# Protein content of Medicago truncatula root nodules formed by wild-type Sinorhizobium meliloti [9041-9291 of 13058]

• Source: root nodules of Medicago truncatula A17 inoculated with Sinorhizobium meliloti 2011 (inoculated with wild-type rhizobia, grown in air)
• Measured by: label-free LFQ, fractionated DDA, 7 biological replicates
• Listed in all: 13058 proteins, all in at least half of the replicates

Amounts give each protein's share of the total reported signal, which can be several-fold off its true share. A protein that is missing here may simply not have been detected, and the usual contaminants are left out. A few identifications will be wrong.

Gene or accession	Protein id	Protein name	Matched species	Abundance (ppm)	Found in
11427211	G7IMC0	Zinc finger, C3HC4 type (RING finger) protein	Medicago truncatula	9.4	7/7
ID:35938020	ID:35938020	Putative peptidase	Sinorhizobium meliloti	9.4	7/7
11410285	Q2HW15	Putative MEG related family	Medicago truncatula	9.4	7/7
11444032	G7LBS1	Putative mediator complex, subunit Med12	Medicago truncatula	9.4	7/7
G7LEZ7	G7LEZ7	Chromosome condensation regulator RCC1 repeat protein	Medicago truncatula	9.4	7/7
25495178	A0A072U697	Metal-dependent phosphohydrolase	Medicago truncatula	9.3	7/7
G7IP93	G7IP93	Inositol transporter, putative	Medicago truncatula	9.3	7/7
11436098	G7J3E3	Dehydration-responsive protein RD22	Medicago truncatula	9.3	7/7
MTR_3g110082	A0A072V2E8	Embryonic flower-like protein, putative	Medicago truncatula	9.3	7/7
25487435	I3SS53	Putative cysteamine dioxygenase	Medicago truncatula	9.3	7/7
MTR_3g102420	G7JQD3	DNA-directed RNA polymerase subunit	Medicago truncatula	9.3	7/7
11437559	G7LHB4	MACPF domain protein	Medicago truncatula	9.3	7/7
MTR_4g088585	A0A072UNS8	DUF1764 domain protein	Medicago truncatula	9.3	6/7
G7JZB3	G7JZB3	Putative transcription factor bHLH family	Medicago truncatula	9.3	7/7
11425339	G7JW72	Putative transcription factor YEATS family	Medicago truncatula	9.3	7/7
hmuT	hmuT	Putative hemin binding periplasmic transmembrane protein	Sinorhizobium meliloti	9.3	7/7
ID:35969138	ID:35969138	hypothetical protein	Sinorhizobium meliloti	9.3	7/7
11423023	G7IYP7	Arginine N-methyltransferase, putative	Medicago truncatula	9.3	7/7
A0A072U2V9	A0A072U2V9	Kinase 1B	Medicago truncatula	9.3	7/7
A0A072UAH7	A0A072UAH7	General transcription factor 3C-like protein	Medicago truncatula	9.3	7/7
G7KKL6	G7KKL6	NBS-LRR resistance protein	Medicago truncatula	9.3	7/7
ID:35936215	ID:35936215	Conserved hypothetical membrane-anchored protein	Sinorhizobium meliloti	9.3	7/7
ID:35937420	ID:35937420	hypothetical protein,transthyretin-like protein	Sinorhizobium meliloti	9.3	6/7
ID:35915191	ID:35915191	protein of unknown function	Sinorhizobium meliloti	9.3	7/7
11414257	G7I5A2	Plant/MJB21-3 protein	Medicago truncatula	9.3	7/7
11432585	G7KG25	Eukaryotic aspartyl protease family protein	Medicago truncatula	9.3	7/7
ID:35935503	ID:35935503	Putative transcriptional regulator transcription regulator	Sinorhizobium meliloti	9.3	7/7
25499742	A0A072U667	B3 DNA-binding domain protein	Medicago truncatula	9.3	7/7
A0A072V7F3	A0A072V7F3	Putative mitochondrial carrier protein	Medicago truncatula	9.3	7/7
11444321	I3S062	Putative K domain-containing protein	Medicago truncatula	9.3	6/7
A0A072V5F5	A0A072V5F5	Putative Ulp1 peptidase	Medicago truncatula	9.3	7/7
A0A072V3M1	A0A072V3M1	Centromere protein O	Medicago truncatula	9.3	7/7
A0A072VIF3	A0A072VIF3	Exostosin family protein	Medicago truncatula	9.3	7/7
11410978	G7K5H7	LRR receptor-like kinase	Medicago truncatula	9.3	7/7
MTR_6g478000	A0A072UBN8	Sucrose synthase	Medicago truncatula	9.3	7/7
G7JA92	G7JA92	CPR5, putative	Medicago truncatula	9.3	4/7
11442116	G7KG21	Putative Zinc finger, double-stranded RNA binding protein	Medicago truncatula	9.2	7/7
tdh	tdh	putative threonine 3-dehydrogenase	Sinorhizobium meliloti	9.2	7/7
25479685	A0A072TKJ1	Heat shock transcription factor B2A	Medicago truncatula	9.2	7/7
A0A072UT04	A0A072UT04	Putative transcription factor C2H2 family	Medicago truncatula	9.2	7/7
25497898	A0A072TXE2	SGF29 tudor-like domain protein	Medicago truncatula	9.2	7/7
11441600	A2Q567	Amine oxidase	Medicago truncatula	9.2	7/7
11434056	G7L8A3	DNA-binding protein, putative	Medicago truncatula	9.2	7/7
25482008	A0A072VD62	Core-2/I-branching enzyme	Medicago truncatula	9.2	7/7
25499271	A0A072UDP6	Arabinose 5-phosphate isomerase, putative	Medicago truncatula	9.2	7/7
11440749	G7J1T1	Putative nucleotide-binding alpha-beta plait domain-containing protein	Medicago truncatula	9.2	7/7
25482419	A0A072VFU8	Exostosin family protein	Medicago truncatula	9.2	7/7
25483697	A0A072VJY2	Cytokinin riboside 5-monophosphate phosphoribohydrolase	Medicago truncatula	9.2	6/7
ID:35965344	ID:35965344	Putative ATP-binding ABC transporter	Sinorhizobium meliloti	9.2	5/7
25499489	A0A072UEL8	BEL1-related homeotic protein	Medicago truncatula	9.2	7/7
G7I9W3	G7I9W3	Fructan exohydrolase	Medicago truncatula	9.2	7/7
25488951	A0A072UXP5	Putative nucleolar pre-ribosomal-associated protein	Medicago truncatula	9.2	5/7
25499699	A0A072U5C0	Profilin	Medicago truncatula	9.2	7/7
G7IFN5	G7IFN5	E3 ubiquitin-protein ligase RF298-like protein, putative	Medicago truncatula	9.2	7/7
ID:35915945	ID:35915945	Hypothetical protein	Sinorhizobium meliloti	9.2	7/7
11405313	G7IR59	Embryo sac development arrest protein	Medicago truncatula	9.2	7/7
A2Q3I4	A2Q3I4	General substrate transporter	Medicago truncatula	9.2	7/7
G7INC6	G7INC6	Mo-molybdopterin cofactor sulfurase	Medicago truncatula	9.2	7/7
A0A072U320	A0A072U320	Zinc finger (Ran-binding) family protein	Medicago truncatula	9.2	7/7
galM	galM	putative aldose 1-epimerase	Sinorhizobium meliloti	9.2	7/7
11410999	G7LDS7	Dentin sialophosphoprotein, putative	Medicago truncatula	9.2	7/7
G7JGH8	G7JGH8	Ubiquitin family protein	Medicago truncatula	9.2	7/7
11434386	G7JVM7	Glutamyl-tRNA reductase-binding protein	Medicago truncatula	9.2	7/7
11434764	G7L4Z7	Cytosine/purine uracil thiamine allantoin permease	Medicago truncatula	9.2	7/7
25488159	A0A072VGK4	mTERF protein	Medicago truncatula	9.2	6/7
25496684	A0A072ULV3	Protein-S-isoprenylcysteine O-methyltransferase	Medicago truncatula	9.1	7/7
cls	cls	Putative cardiolipin synthetase transmembrane protein	Sinorhizobium meliloti	9.1	7/7
11422738	G7JKL3	LRR receptor-like kinase family protein	Medicago truncatula	9.1	7/7
11430747	G7IL84	Fructose-1,6-bisphosphatase, cytosolic-like protein	Medicago truncatula	9.1	7/7
G7KUH8	G7KUH8	BZIP family transcription factor	Medicago truncatula	9.1	7/7
mtgA	mtgA	Putative monofunctional biosynthetic peptidoglycan transglycosylase transmembrane protein	Sinorhizobium meliloti	9.1	7/7
ID:35967260	ID:35967260	putative transmembrane protein	Sinorhizobium meliloti	9.1	7/7
ID:35968392	ID:35968392	hypothetical protein	Sinorhizobium meliloti	9.1	7/7
MTR_4g085930	G7JL69	Glucose-6-phosphate 1-dehydrogenase	Medicago truncatula	9.1	6/7
11418613	G7JS79	Pectin lyase superfamily protein	Medicago truncatula	9.1	7/7
25493973	A0A072US37	Endoribonuclease dicer-like protein	Medicago truncatula	9.1	7/7
11419256	G7I755	tRNA (adenine(58)-N(1))-methyltransferase non-catalytic subunit TRM6	Medicago truncatula	9.1	7/7
11407177	B7FKB0	ADP-ribosylation factor GTPase-activating AGD12-like protein	Medicago truncatula	9.1	7/7
11420110	B7FLU5	Putative sphingolipid C4-monooxygenase	Medicago truncatula	9.1	7/7
ID:35936427	ID:35936427	hypothetical protein	Sinorhizobium meliloti	9.1	7/7
25493663	A0A072UPE3	Putative transcription factor C2H2 family	Medicago truncatula	9.1	7/7
11440736	G7JS74	Nucleolysin TIAR-like protein	Medicago truncatula	9.1	6/7
ID:35916518	ID:35916518	dehydrogenase	Sinorhizobium meliloti	9.1	7/7
11427181	G7L636	Probable cytosolic iron-sulfur protein assembly protein CIAO1 homolog	Medicago truncatula	9.1	7/7
G7JDJ9	G7JDJ9	3-5 exonuclease domain protein	Medicago truncatula	9.1	7/7
25491169	A0A072UFJ1	Plastid lipid-associated protein	Medicago truncatula	9.1	7/7
ID:35935437	ID:35935437	Succinate-semialdehyde dehydrogenase	Sinorhizobium meliloti	9.1	7/7
11431622	G7JZ77	18S pre-ribosomal assembly protein gar2-like protein	Medicago truncatula	9.1	7/7
MTR_8g009535	G7LDH3	Gamma-thionin family protein	Medicago truncatula	9.1	7/7
11419287	G7J8L6	50S ribosomal protein L3P	Medicago truncatula	9.1	7/7
I3T193	I3T193	60S ribosomal protein L6	Medicago truncatula	9.1	7/7
11445150	G7LEG0	Gamma response-like protein, putative	Medicago truncatula	9.1	5/7
hmuS	hmuS	Putative hemin transport protein	Sinorhizobium meliloti	9.1	7/7
11414799	Q2HSZ6	Dual specificity phosphatase domain protein	Medicago truncatula	9.1	7/7
11408559	G7K596	Glycosyltransferases	Medicago truncatula	9.1	7/7
11428624	G7L7L4	Anaphase promoting complex subunit 8	Medicago truncatula	9.1	7/7
G7IQG4	G7IQG4	Fungal proteinase A, aspartic proteinase superfamily protein	Medicago truncatula	9.1	7/7
11432373	G7IHZ6	MMS19 nucleotide excision repair-like protein	Medicago truncatula	9.1	7/7
11407266	G7IZJ7	Biogenesis of lysosome-related organelles complex-1 protein	Medicago truncatula	9.1	7/7
xerD	xerD	putative integrase/recombinase DNA recombination protein	Sinorhizobium meliloti	9	7/7
25499375	A0A072U321	Cytochrome P450 family protein	Medicago truncatula	9	7/7
11415446	G7IZK5	LRR and NB-ARC domain disease resistance protein	Medicago truncatula	9	7/7
11423352	G7JB38	Nucleotide/sugar transporter family protein	Medicago truncatula	9	7/7
11410041	G7I838	Endo-beta-mannosidase-like mannosylglycoprotein	Medicago truncatula	9	7/7
MTR_2g092960	G7IU29	Myb/SANT-like DNA-binding domain protein	Medicago truncatula	9	7/7
A0A072VJ21	A0A072VJ21	Na+-bile acid cotransporter	Medicago truncatula	9	5/7
11443644	G7JPI6	SET domain-containing protein	Medicago truncatula	9	7/7
MTR_3g095790	G7JAZ9	Cytochrome C oxidase assembly protein COX15	Medicago truncatula	9	7/7
25494139	A0A072URG8	Beta-1,3-galactosyltransferase-like protein	Medicago truncatula	9	7/7
ID:35919471	ID:35919471	Isomerase	Sinorhizobium meliloti	9	7/7
11437124	G7K4P7	Outward rectifying potassium channel protein	Medicago truncatula	9	7/7
G7KDM7	G7KDM7	GTP-binding ERG-like protein	Medicago truncatula	9	7/7
MTR_4g036150	G7JRE8	Zinc-binding dehydrogenase family oxidoreductase	Medicago truncatula	9	7/7
ID:35935171	ID:35935171	hypothetical protein	Sinorhizobium meliloti	9	7/7
25485147	A0A072VPS2	NADPH-dependent diflavin oxidoreductase 1	Medicago truncatula	9	7/7
25491126	A0A072VBA8	Defective in meristem silencing protein	Medicago truncatula	9	7/7
25486228	A0A072V5M0	Strubbelig-receptor family protein	Medicago truncatula	9	7/7
ID:35965520	ID:35965520	putative transcriptional regulator	Sinorhizobium meliloti	9	7/7
11414253	G7I577	Plant-specific B3-DNA-binding domain protein	Medicago truncatula	9	6/7
G7JU64	G7JU64	RNA recognition motif	Medicago truncatula	9	7/7
A0A072VLN3	A0A072VLN3	Formiminotransferase-cyclodeaminase-like protein	Medicago truncatula	9	7/7
25489281	A0A072V916	DegP protease-like protein	Medicago truncatula	9	7/7
ID:35966379	ID:35966379	Hypothetical protein	Sinorhizobium meliloti	9	5/7
25483291	A0A072VIN2	NAD(P)-binding rossmann-fold protein	Medicago truncatula	9	7/7
A0A072V0Z7	A0A072V0Z7	Oxidoreductase/ferric-chelate reductase	Medicago truncatula	9	6/7
A0A072VAZ6	A0A072VAZ6	Protein translocase subunit SecA	Medicago truncatula	9	7/7
A0A072UPQ8	A0A072UPQ8	N-acetylglucosaminyl-phosphatidylinositol de-N-acetylase	Medicago truncatula	9	7/7
A0A072V939	A0A072V939	Uncharacterized protein	Medicago truncatula	9	7/7
11431479	G7KCY3	LRR receptor-like kinase	Medicago truncatula	9	7/7
ID:35968984	ID:35968984	hypothetical protein	Sinorhizobium meliloti	9	7/7
ID:35967366	ID:35967366	Putative oxidoreductase	Sinorhizobium meliloti	9	7/7
25498936	A0A072U2S3	BZIP transcription factor bZIP80	Medicago truncatula	9	7/7
MTR_1g022960	G7I5C2	Nucleotide-binding protein	Medicago truncatula	8.9	7/7
25501906	A0A072TTR3	Putative cyclase-associated protein CAP/septum formation inhibitor MinC	Medicago truncatula	8.9	7/7
G7L0K8	G7L0K8	Ion channel regulatory protein UNC-93	Medicago truncatula	8.9	6/7
11442775	G7KIC7	DNA-directed RNA polymerase II	Medicago truncatula	8.9	7/7
qxtA	qxtA	Putative quinol oxidase subunit I transmembrane protein	Sinorhizobium meliloti	8.9	7/7
rrmJ	rrmJ	Ribosomal RNA large subunit methyltransferase J	Sinorhizobium meliloti	8.9	7/7
25487054	A0A072V9C6	Nicotianamine synthase	Medicago truncatula	8.9	5/7
A0A072UVU8	A0A072UVU8	Myb/SANT-like DNA-binding domain protein	Medicago truncatula	8.9	7/7
ID:35917553	ID:35917553	hypothetical protein	Sinorhizobium meliloti	8.9	7/7
25482496	A0A072VFH3	Uncharacterized protein	Medicago truncatula	8.9	7/7
25499124	A0A072UD53	Putative pre-mRNA processing factor 4 (PRP4)	Medicago truncatula	8.9	7/7
ID:35966343	ID:35966343	putative transcriptional regulator	Sinorhizobium meliloti	8.9	7/7
11439840	G7L963	Putative nucleotide-diphospho-sugar transferase	Medicago truncatula	8.9	7/7
ID:35965726	ID:35965726	Putative oxidoreductase	Sinorhizobium meliloti	8.9	7/7
A0A072UU43	A0A072UU43	Cell number regulator-like protein	Medicago truncatula	8.9	5/7
G7LBB6	G7LBB6	Iron-sulfur cluster assembly protein IscA	Medicago truncatula	8.9	6/7
11428291	G7L9D9	CHD5-like protein	Medicago truncatula	8.9	5/7
G7IHD4	G7IHD4	Kinesin-like protein	Medicago truncatula	8.9	7/7
25480867	A0A072TGL7	2OG-Fe(II) oxygenase family oxidoreductase	Medicago truncatula	8.9	7/7
MTR_7g059150	G7L2C4	Heat shock protein 70 (HSP70)-interacting protein, putative	Medicago truncatula	8.9	7/7
G7I9F0	G7I9F0	Putative primosome PriB/single-strand DNA-binding protein	Medicago truncatula	8.9	7/7
25500830	A0A072TPN8	Heavy metal-associated domain protein	Medicago truncatula	8.9	7/7
11432485	G7KA59	Glycoside hydrolase family 3 amino-terminal domain protein	Medicago truncatula	8.9	7/7
11416919	G7JRJ9	Mitogen-activated protein kinase	Medicago truncatula	8.9	7/7
11429901	G7IUL3	MFS transporter	Medicago truncatula	8.9	6/7
11414291	G7I763	Putative orotate phosphoribosyltransferase, Orotidine-5-phosphate decarboxylase	Medicago truncatula	8.9	6/7
ID:35967235	ID:35967235	hypothetical protein	Sinorhizobium meliloti	8.9	7/7
ID:35969159	ID:35969159	Putative methionine ABC transporter,ATP-binding component	Sinorhizobium meliloti	8.9	7/7
25485038	A0A072VQC9	Late embryogenesis abundant protein, putative	Medicago truncatula	8.9	4/7
ID:35917353	ID:35917353	hypothetical protein	Sinorhizobium meliloti	8.9	6/7
11409921	G7KE51	PfkB family carbohydrate kinase	Medicago truncatula	8.9	7/7
A0A072TKV1	A0A072TKV1	Uncharacterized protein	Medicago truncatula	8.9	7/7
25485023	A0A072VNL1	F-actin-capping protein subunit beta	Medicago truncatula	8.9	7/7
ID:35968767	ID:35968767	putative transmembrane protein	Sinorhizobium meliloti	8.9	7/7
G7I500	G7I500	Pumilio-family RNA-binding repeatprotein	Medicago truncatula	8.9	7/7
11409011	G7JKD3	Putative transcription factor WD40-like family	Medicago truncatula	8.9	7/7
11420389	G7JJE7	D-glycerate dehydrogenase/hydroxypyruvate reductase	Medicago truncatula	8.9	6/7
G7LCL2	G7LCL2	1-aminocyclopropane-1-carboxylate oxidase-like protein	Medicago truncatula	8.8	7/7
11446444	G7K0Y3	Magnesium transporter	Medicago truncatula	8.8	7/7
11438633	G7JJ84	Arogenate/prephenate dehydratase	Medicago truncatula	8.8	7/7
G7KRT5	G7KRT5	Homeobox protein luminidependens protein, putative	Medicago truncatula	8.8	4/7
MTR_5g430710	A0A072UD49	Starch synthase	Medicago truncatula	8.8	6/7
11434759	A6XNC1	Glycosyltransferase	Medicago truncatula	8.8	7/7
11417205	G7I4I2	DUF1645 family protein	Medicago truncatula	8.8	7/7
rhoGDI2	Q705X3	Putative Rho protein GDP-dissociation inhibitor	Medicago truncatula	8.8	7/7
11424246	G7ILG2	3(2),5-bisphosphate nucleotidase	Medicago truncatula	8.8	7/7
G7KPK8	G7KPK8	Superoxide dismutase	Medicago truncatula	8.8	7/7
11424671	G7IE87	E3 ubiquitin-protein ligase RING1-like protein	Medicago truncatula	8.8	7/7
11415061	G7KJ25	Disease resistance protein (TIR-NBS-LRR class)	Medicago truncatula	8.8	7/7
CHIT5B	A0A072UR65	Class V chitinase CHIT5b	Medicago truncatula	8.8	4/7
25489677	A0A072V0R0	Serine/Threonine-kinase SAPK1-like protein	Medicago truncatula	8.8	7/7
11441410	G7JMG6	Calmodulin-domain kinase CDPK protein	Medicago truncatula	8.8	7/7
11431215	G7I5K2	Phloem protein 2-B11	Medicago truncatula	8.8	5/7
gpmB	gpmB	putative phosphoglycerate mutase	Sinorhizobium meliloti	8.8	7/7
11445481	A2Q3Z1	NLI interacting factor-like phosphatase	Medicago truncatula	8.8	7/7
25487141	A0A072V8X9	Nucleoporin-like protein	Medicago truncatula	8.8	7/7
11443780	G7JUB1	Putative cucumisin	Medicago truncatula	8.8	7/7
G7K9A7	G7K9A7	Cytochrome P450 97B1	Medicago truncatula	8.8	7/7
ID:35967218	ID:35967218	hypothetical protein	Sinorhizobium meliloti	8.8	7/7
11424821	G7KCB0	Cellulose synthase-like protein	Medicago truncatula	8.8	7/7
25486170	I3S7J4	Autophagy-related protein	Medicago truncatula	8.8	7/7
A0A072TKF7	A0A072TKF7	Elongator complex protein	Medicago truncatula	8.8	7/7
25488131	A0A072V611	Isoleucine-tRNA ligase	Medicago truncatula	8.8	7/7
gabD4	gabD4	GabD4 succinate-semialdehyde dehdyrogenase	Sinorhizobium meliloti	8.8	7/7
11445730	G7JMG4	Nucleic acid-binding protein	Medicago truncatula	8.8	7/7
11429209	Q1SKV8	tRNA pseudouridine synthase	Medicago truncatula	8.8	7/7
ID:35973087	ID:35973087	Hypothetical protein	Sinorhizobium meliloti	8.7	6/7
G7KQF6	G7KQF6	Molybdenum cofactor sulfurase	Medicago truncatula	8.7	7/7
11443465	G7K3S4	12-oxophytodienoate reductase-like protein	Medicago truncatula	8.7	7/7
11427115	A0A072UTD9	Endonuclease/exonuclease/phosphatase family protein	Medicago truncatula	8.7	7/7
G7KCY6	G7KCY6	N-acetyl-D-glucosamine kinase-like protein	Medicago truncatula	8.7	7/7
ID:35966616	ID:35966616	Putative oxidoreductase transmembrane protein	Sinorhizobium meliloti	8.7	7/7
MTR_4g023760	G7JDF8	S-acyltransferase	Medicago truncatula	8.7	7/7
A0A072VB74	A0A072VB74	Putative riboflavin kinase	Medicago truncatula	8.7	7/7
MTR_1g442830	A0A072VSL5	Nop14 nucleolar-like protein	Medicago truncatula	8.7	7/7
ID:35969107	ID:35969107	Transcription regulator,AsnC family	Sinorhizobium meliloti	8.7	7/7
ID:35917345	ID:35917345	Hypothetical protein	Sinorhizobium meliloti	8.7	7/7
11416029	G7IRF3	Chaperone DnaJ domain protein	Medicago truncatula	8.7	7/7
MTR_0001s0660	A0A072TLN4	Zinc-binding alcohol dehydrogenase family protein	Medicago truncatula	8.7	6/7
I3STT2	I3STT2	PPPDE thiol peptidase family protein, putative	Medicago truncatula	8.7	5/7
mviN	mviN	putative membrane protein,putative virulence factor	Sinorhizobium meliloti	8.7	6/7
G7LBB0	G7LBB0	Putative small GTPase superfamily, sigma-54 interaction domain, ATP-binding site 1	Medicago truncatula	8.7	7/7
11408950	G7J502	Acyl-CoA N-acyltransferase (NAT) superfamily protein	Medicago truncatula	8.7	7/7
25494049	A0A072UQY5	Glycosyltransferase	Medicago truncatula	8.7	7/7
minD	minD	Putative cell division inhibitor	Sinorhizobium meliloti	8.7	7/7
G7IP18	G7IP18	Putative nucleophile aminohydrolase	Medicago truncatula	8.7	7/7
G7LE13	G7LE13	Phosphatidylinositol 4-kinase beta-like protein	Medicago truncatula	8.7	7/7
25502135	A0A072TUG7	Dirigent protein	Medicago truncatula	8.7	6/7
25499281	A0A072U3L4	Charged multivesicular body protein	Medicago truncatula	8.7	6/7
ID:35936449	ID:35936449	Putative amidohydrolase,similar to hippurate hydrolase	Sinorhizobium meliloti	8.7	7/7
MTR_2g460740	A0A072VIT3	Leucine aminopeptidase (Cytosol aminopeptidase), putative	Medicago truncatula	8.7	5/7
ID:35968906	ID:35968906	putative transcription regulator protein	Sinorhizobium meliloti	8.7	7/7
pcaI	pcaI	Beta-ketoadipate succinyl-CoA transferase	Sinorhizobium meliloti	8.7	7/7
ID:35967732	ID:35967732	hypothetical protein	Sinorhizobium meliloti	8.7	7/7
11435114	G7I682	Uncharacterized protein	Medicago truncatula	8.7	7/7
G7JMT3	G7JMT3	Calmodulin-binding transcription activator	Medicago truncatula	8.7	7/7
MTR_0349s0030	A0A072TFB0	Serine/Threonine kinase family protein	Medicago truncatula	8.7	6/7
ID:35936425	ID:35936425	Putative glycosyl transferase	Sinorhizobium meliloti	8.7	7/7
11423033	G7JUE8	Organic cation/carnitine transporter-like protein	Medicago truncatula	8.7	6/7
A0A072TN75	A0A072TN75	Angiotensin-converting enzyme 2	Medicago truncatula	8.7	7/7
25485313	I3T224	F-box SKIP22-like protein	Medicago truncatula	8.7	7/7
A0A072UQE3	A0A072UQE3	Lon protease homolog 2, peroxisomal	Medicago truncatula	8.7	7/7
25502061	A0A072TUH5	Hydroxyproline-rich glycoprotein family protein	Medicago truncatula	8.7	7/7
MTR_1g015770	G7I9V1	S-adenosyl-L-methionine-dependent methyltransferase	Medicago truncatula	8.7	5/7
G7I7C8	G7I7C8	RAP annotation release 2, galactose-binding-like domain protein	Medicago truncatula	8.7	6/7
11438515	G7JAT4	Long-chain-fatty-acid CoA ligase (AMP-forming)	Medicago truncatula	8.6	7/7
A2Q4J2	A2Q4J2	AAA ATPase, central region	Medicago truncatula	8.6	7/7
G7JYP6	G7JYP6	Transmembrane protein, putative	Medicago truncatula	8.6	7/7
G7L9H4	G7L9H4	Long-chain acyl-CoA synthetase	Medicago truncatula	8.6	7/7
25499413	A0A072U357	Putative nucleotide-binding alpha-beta plait domain-containing protein	Medicago truncatula	8.6	7/7
25485118	A0A072VQR3	Putative bromodomain associated domain, transcription factor TFIID, subunit 8	Medicago truncatula	8.6	7/7
11416034	G7K8E9	Potyviral capsid protein interacting protein	Medicago truncatula	8.6	7/7
A0A072UKL8	A0A072UKL8	Zinc finger C-x8-C-x5-C-x3-H type family protein, putative	Medicago truncatula	8.6	7/7
ID:35968324	ID:35968324	Hypothetical protein	Sinorhizobium meliloti	8.6	4/7
11424348	G7L8A8	Fluorescent IN BLUE LIGHT protein	Medicago truncatula	8.6	7/7
A0A072VRM2	A0A072VRM2	Putative transcription factor WD40-like family	Medicago truncatula	8.6	7/7
11438899	G7KY03	Cytochrome b561 and DOMON domain-containing protein	Medicago truncatula	8.6	7/7
G7KUM8	G7KUM8	Polygalacturonase/glycoside hydrolase family protein	Medicago truncatula	8.6	7/7
A0A072VP42	A0A072VP42	DUF3598 domain-containing protein	Medicago truncatula	8.6	7/7